== Mycolicibacterium smegmatis MSMEG_1603 (Uncharacterized oxidoreductase MSMEG_1603/MSMEI_1564) [A0QSU4] ==

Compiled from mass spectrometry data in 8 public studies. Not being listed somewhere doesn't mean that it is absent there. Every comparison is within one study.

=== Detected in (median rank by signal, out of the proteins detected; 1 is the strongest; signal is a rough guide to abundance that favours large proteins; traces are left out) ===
  cultured cells: no. 320 of 2800 (7 studies, 160 to 580)

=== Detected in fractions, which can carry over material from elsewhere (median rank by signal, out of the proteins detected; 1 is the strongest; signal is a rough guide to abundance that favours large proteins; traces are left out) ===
  cultured cells, soluble fraction: no. 170 of 1600 (1 study)
  cultured cells, ribosomes: no. 340 of 3100 (1 study)